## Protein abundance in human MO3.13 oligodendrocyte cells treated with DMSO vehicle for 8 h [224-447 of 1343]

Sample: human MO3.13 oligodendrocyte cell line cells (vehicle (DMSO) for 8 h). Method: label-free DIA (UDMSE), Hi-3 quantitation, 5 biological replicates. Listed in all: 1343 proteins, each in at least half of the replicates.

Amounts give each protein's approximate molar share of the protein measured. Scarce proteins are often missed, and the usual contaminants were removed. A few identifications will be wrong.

Rank	Gene name	Name	Share (ppm)
224	CCT4	T-complex protein 1 subunit delta	1100
225	VDAC2	Non-selective voltage-gated ion channel VDAC2	1100
226	ATP2A2	Sarcoplasmic/endoplasmic reticulum calcium ATPase 2	1100
227	RNH1	Ribonuclease inhibitor	1100
228	LDHA	L-lactate dehydrogenase A chain	1100
229	APMAP	Adipocyte plasma membrane-associated protein	1100
230	TARS1	Threonine--tRNA ligase 1, cytoplasmic	1100
231	RPS12	Small ribosomal subunit protein eS12	1100
232	RPS3A	Small ribosomal subunit protein eS1	1000
233	RPL23A	Large ribosomal subunit protein uL23	1000
234	HSPA9	Stress-70 protein, mitochondrial	1000
235	ERLIN2	Erlin-2	1000
236	HMGN2	Non-histone chromosomal protein HMG-17	1000
237	PHB1	Prohibitin 1	1000
238	MCM2	DNA replication licensing factor MCM2	1000
239	MCM4	DNA replication licensing factor MCM4	1000
240	SNRNP70	U1 small nuclear ribonucleoprotein 70 kDa	1000
241	HNRNPR	Heterogeneous nuclear ribonucleoprotein R	1000
242	RPS26/RPS26P11	Small ribosomal subunit protein eS26	1000
243	AARS1	Alanine--tRNA ligase, cytoplasmic	1000
244	FAU	Ubiquitin-like FUBI-ribosomal protein eS30 fusion protein	1000
245	U2AF2	Splicing factor U2AF 65 kDa subunit	1000
246	CLIC1	Chloride intracellular channel protein 1	1000
247	RPS4X	Small ribosomal subunit protein eS4, X isoform	1000
248	EEF1A1P5	Putative elongation factor 1-alpha-like 3	1000
249	PRDX6	Peroxiredoxin-6	1000
250	MCM3	DNA replication licensing factor MCM3	1000
251	RUVBL1	RuvB-like 1	1000
252	RPL21	Large ribosomal subunit protein eL21	990
253	EIF2S3	Eukaryotic translation initiation factor 2 subunit 3	990
254	MAP6D1	MAP6 domain-containing protein 1	980
255	MRTO4	mRNA turnover protein 4 homolog	970
256	CABP5	Calcium-binding protein 5	970
257	TPM1/TPM3	Tropomyosin alpha-1 chain	970
258	SMARCA1	SWI/SNF-related matrix-associated actin-dependent regulator of chromatin subfamily A member 1	970
259	RPLP0	Large ribosomal subunit protein uL10	960
260	TMPO	Lamina-associated polypeptide 2, isoform alpha	960
261	CCT2	T-complex protein 1 subunit beta	960
262	MSN	Moesin	960
263	ZNF512	Zinc finger protein 512	960
264	GRPEL1	GrpE protein homolog 1, mitochondrial	940
265	FUBP1	Far upstream element-binding protein 1	940
266	DHX9	ATP-dependent RNA helicase A	940
267	GDI2	Rab GDP dissociation inhibitor beta	940
268	RPL6	Large ribosomal subunit protein eL6	940
269	CDK1	Cyclin-dependent kinase 1	930
270	RAB6A	Ras-related protein Rab-6A	930
271	TPI1	Triosephosphate isomerase	930
272	EIF4A3	Eukaryotic initiation factor 4A-III	920
273	SF3B2	Splicing factor 3B subunit 2	920
274	CDK6/CDK4	Cyclin-dependent kinase 6	920
275	PGLS	6-phosphogluconolactonase	910
276	RARS1	Arginine--tRNA ligase, cytoplasmic	910
277	MYL1	Myosin light chain 1/3, skeletal muscle isoform	910
278	TBC1D8B/CLTA	TBC1 domain family member 8B	890
279	UBTF	Nucleolar transcription factor 1	880
280	RPL26/RPL26L1	Large ribosomal subunit protein uL24	880
281	ATIC	Bifunctional purine biosynthesis protein ATIC	870
282	RPS5	Small ribosomal subunit protein uS7	870
283	DNAJA1/ASB7	DnaJ homolog subfamily A member 1	860
284	ESD	S-formylglutathione hydrolase	850
285	GPX8	Probable glutathione peroxidase 8	850
286	IQGAP1	Ras GTPase-activating-like protein IQGAP1	850
287	PFAS	Phosphoribosylformylglycinamidine synthase	850
288	DEK	Protein DEK	850
289	LMNB1	Lamin-B1	840
290	STMN1	Stathmin	840
291	DDX39B	Spliceosome RNA helicase DDX39B	840
292	SRRM2	Serine/arginine repetitive matrix protein 2	840
293	CCT6B	T-complex protein 1 subunit zeta-2	830
294	LDHB	L-lactate dehydrogenase B chain	830
295	FBL	rRNA 2'-O-methyltransferase fibrillarin	820
296	CACYBP	Calcyclin-binding protein	820
297	COX5B	Cytochrome c oxidase subunit 5B, mitochondrial	820
298	RCN1	Reticulocalbin-1	810
299	ELAVL1	ELAV-like protein 1	800
300	DPYSL2	Dihydropyrimidinase-related protein 2	800
301	HSP90AA2P	Heat shock protein HSP 90-alpha A2	800
302	LRPPRC	Leucine-rich PPR motif-containing protein, mitochondrial	800
303	HSPA4L	Heat shock 70 kDa protein 4L	800
304	PCBP2/PCBP4	Poly(rC)-binding protein 2	790
305	DES	Desmin	790
306	TRA2A	Transformer-2 protein homolog alpha	790
307	TOMM6	Mitochondrial import receptor subunit TOM6 homolog	790
308	PSMC5	26S proteasome regulatory subunit 8	790
309	RPS21	Small ribosomal subunit protein eS21	780
310	G3BP1	Ras GTPase-activating protein-binding protein 1	780
311	HNRNPF	Heterogeneous nuclear ribonucleoprotein F	780
312	PRDX3	Thioredoxin-dependent peroxide reductase, mitochondrial	770
313	NACA/NACA4P	Nascent polypeptide-associated complex subunit alpha, muscle-specific form	750
314	RANGAP1	Ran GTPase-activating protein 1	750
315	CTSD	Cathepsin D	750
316	MTA2	Metastasis-associated protein MTA2	750
317	EFTUD2	116 kDa U5 small nuclear ribonucleoprotein component	750
318	LSM3	U6 snRNA-associated Sm-like protein LSm3	750
319	HSD17B12	Very-long-chain 3-oxoacyl-CoA reductase	740
320	LMNA	Prelamin-A/C	740
321	ANXA2P2	Putative annexin A2-like protein	730
322	COX4I1	Cytochrome c oxidase subunit 4 isoform 1, mitochondrial	730
323	CDV3	Protein CDV3 homolog	730
324	HNRNPH2	Heterogeneous nuclear ribonucleoprotein H2	730
325	RPL32	Large ribosomal subunit protein eL32	730
326	SND1	Staphylococcal nuclease domain-containing protein 1	730
327	RPL9	Large ribosomal subunit protein uL6	730
328	PPP2R1A	Serine/threonine-protein phosphatase 2A 65 kDa regulatory subunit A alpha isoform	730
329	RPS15	Small ribosomal subunit protein uS19	720
330	SRSF1	Serine/arginine-rich splicing factor 1	720
331	RPL10/RPL10L	Large ribosomal subunit protein uL16	710
332	LUC7L2	Putative RNA-binding protein Luc7-like 2	710
333	ACTR3	Actin-related protein 3	700
334	RPS14	Small ribosomal subunit protein uS11	700
335	HSPA2	Heat shock-related 70 kDa protein 2	700
336	TALDO1	Transaldolase	700
337	H3C1	Histone H3.1	690
338	GARS1	Glycine--tRNA ligase	690
339	ACO2	Aconitate hydratase, mitochondrial	690
340	PSMC2	26S proteasome regulatory subunit 7	680
341	CSTF2T	Cleavage stimulation factor subunit 2 tau variant	680
342	TUBB8B	Tubulin beta 8B	680
343	FSCN1	Fascin	680
344	RBMXL2	RNA-binding motif protein, X-linked-like-2	680
345	PTBP1	Polypyrimidine tract-binding protein 1	680
346	DDOST	Dolichyl-diphosphooligosaccharide--protein glycosyltransferase 48 kDa subunit	680
347	FASN	Fatty acid synthase	680
348	HINT1	Adenosine 5'-monophosphoramidase HINT1	680
349	GPI	Glucose-6-phosphate isomerase	670
350	DNAJB11	DnaJ homolog subfamily B member 11	670
351	EIF3D	Eukaryotic translation initiation factor 3 subunit D	670
352	RICTOR	Rapamycin-insensitive companion of mTOR	670
353	ACTC1/ACTA2/ACTG2	Actin, alpha cardiac muscle 1	660
354	GOT2	Aspartate aminotransferase, mitochondrial	660
355	PUF60	Poly(U)-binding-splicing factor PUF60	660
356	CYCS	Cytochrome c	660
357	CORO1C	Coronin-1C	660
358	CAPRIN1	Caprin-1	660
359	MT-CO2	Cytochrome c oxidase subunit 2	660
360	CYB5R3	NADH-cytochrome b5 reductase 3	650
361	ACTR2	Actin-related protein 2	650
362	EIF5AL1	Eukaryotic translation initiation factor 5A-1-like	650
363	CCT5	T-complex protein 1 subunit epsilon	650
364	ATP1A3/ATP1A1	Sodium/potassium-transporting ATPase subunit alpha-3	650
365	GSTP1	Glutathione S-transferase P	640
366	EIF3B	Eukaryotic translation initiation factor 3 subunit B	640
367	NUDT21	Cleavage and polyadenylation specificity factor subunit 5	640
368	CDK3	Cyclin-dependent kinase 3	640
369	ATP5PO	ATP synthase peripheral stalk subunit OSCP, mitochondrial	640
370	SF3B1	Splicing factor 3B subunit 1	640
371	NEFM	Neurofilament medium polypeptide	640
372	ATP5F1C	ATP synthase F(1) complex subunit gamma, mitochondrial	630
373	DDAH1	N(G),N(G)-dimethylarginine dimethylaminohydrolase 1	620
374	COLGALT1	Procollagen galactosyltransferase 1	620
375	NAIP	Baculoviral IAP repeat-containing protein 1	620
376	SF1	Splicing factor 1	620
377	LAMB1	Laminin subunit beta-1	620
378	SUB1	Activated RNA polymerase II transcriptional coactivator p15	620
379	SRP9	Signal recognition particle 9 kDa protein	610
380	RBM39	RNA-binding protein 39	610
381	PSMD7	26S proteasome non-ATPase regulatory subunit 7	610
382	GNA12	Guanine nucleotide-binding protein subunit alpha-12	610
383	XPO1	Exportin-1	600
384	PLOD3	Multifunctional procollagen lysine hydroxylase and glycosyltransferase LH3	600
385	ZYX	Zyxin	600
386	EIF3A	Eukaryotic translation initiation factor 3 subunit A	600
387	SRM	Spermidine synthase	600
388	VAPB	Vesicle-associated membrane protein-associated protein B/C	600
389	TP53	Cellular tumor antigen p53	590
390	CLTC	Clathrin heavy chain 1	590
391	H2BC1	Histone H2B type 1-A	590
392	VDAC1	Non-selective voltage-gated ion channel VDAC1	590
393	ATP5PD	ATP synthase peripheral stalk subunit d, mitochondrial	590
394	LMNB2	Lamin-B2	590
395	CNTNAP4	Contactin-associated protein-like 4	590
396	ARL6IP1	ADP-ribosylation factor-like protein 6-interacting protein 1	580
397	DNAH7	Dynein axonemal heavy chain 7	580
398	PA2G4	Proliferation-associated protein 2G4	580
399	SEPTIN2	Septin-2	580
400	TJP2	Tight junction protein 2	580
401	MTHFD1	C-1-tetrahydrofolate synthase, cytoplasmic	570
402	NUP107	Nuclear pore complex protein Nup107	570
403	VDAC3	Non-selective voltage-gated ion channel VDAC3	570
404	BOP1	Ribosome biogenesis protein BOP1	570
405	DYNC1H1	Cytoplasmic dynein 1 heavy chain 1	570
406	SUCLA2	Succinate--CoA ligase [ADP-forming] subunit beta, mitochondrial	560
407	PSMD11	26S proteasome non-ATPase regulatory subunit 11	560
408	EIF3I	Eukaryotic translation initiation factor 3 subunit I	560
409	NEFH	Neurofilament heavy polypeptide	560
410	SMC1A	Structural maintenance of chromosomes protein 1A	560
411	ITGB1	Integrin beta-1	560
412	RPLP0P6	Putative ribosomal protein uL10-like	550
413	MTHFD2	Bifunctional methylenetetrahydrofolate dehydrogenase/cyclohydrolase, mitochondrial	550
414	BCLAF1	Bcl-2-associated transcription factor 1	550
415	PABPN1	Polyadenylate-binding protein 2	550
416	RAE1	mRNA export factor RAE1	550
417	EIF5B	Eukaryotic translation initiation factor 5B	550
418	AK2	Adenylate kinase 2, mitochondrial	540
419	RPL19	Large ribosomal subunit protein eL19	540
420	PSMA1	Proteasome subunit alpha type-1	540
421	CD44	CD44 antigen	540
422	EIF4A2	Eukaryotic initiation factor 4A-II	530
423	EIF6	Eukaryotic translation initiation factor 6	530
424	SMARCA4	SWI/SNF-related matrix-associated actin-dependent regulator of chromatin subfamily A member 4	530
425	IGF2BP1	Insulin-like growth factor 2 mRNA-binding protein 1	530
426	ECHS1	Enoyl-CoA hydratase, mitochondrial	530
427	RPA3	Replication protein A 14 kDa subunit	530
428	RALY	RNA-binding protein Raly	530
429	SLC3A2	Amino acid transporter heavy chain SLC3A2	530
430	PSPC1	Paraspeckle component 1	530
431	PSMA8	Proteasome subunit alpha-type 8	520
432	PSMB7	Proteasome subunit beta type-7	520
433	RBMX	RNA-binding motif protein, X chromosome	520
434	DMD/AQP2	Dystrophin	520
435	TFRC	Transferrin receptor protein 1	520
436	RPS17	Small ribosomal subunit protein eS17	520
437	ACTN1	Alpha-actinin-1	510
438	PRDX2	Peroxiredoxin-2	510
439	TECR	Very-long-chain enoyl-CoA reductase	510
440	IDH2	Isocitrate dehydrogenase [NADP], mitochondrial	510
441	GAPDHS	Glyceraldehyde-3-phosphate dehydrogenase, testis-specific	510
442	PABPC4	Polyadenylate-binding protein 4	510
443	PABPC3	Polyadenylate-binding protein 3	510
444	MCM5	DNA replication licensing factor MCM5	500
445	VAT1	Synaptic vesicle membrane protein VAT-1 homolog	500
446	CLNS1A	Methylosome subunit pICln	500
447	YWHAZ	14-3-3 protein zeta/delta	500